## Fjoh_0847 (Serine--tRNA ligase), Flavobacterium johnsoniae

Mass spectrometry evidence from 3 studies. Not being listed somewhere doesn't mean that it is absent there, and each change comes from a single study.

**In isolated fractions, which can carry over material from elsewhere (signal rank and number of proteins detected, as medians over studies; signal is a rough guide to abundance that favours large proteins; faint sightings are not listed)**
- cultured cells, soluble fraction — #200 of 2400 (1 study)
- cultured cells, membranes — #430 of 1700 (2 studies, 400 to 460)
- cultured cells, outer membrane — #530 of 1800 (1 study)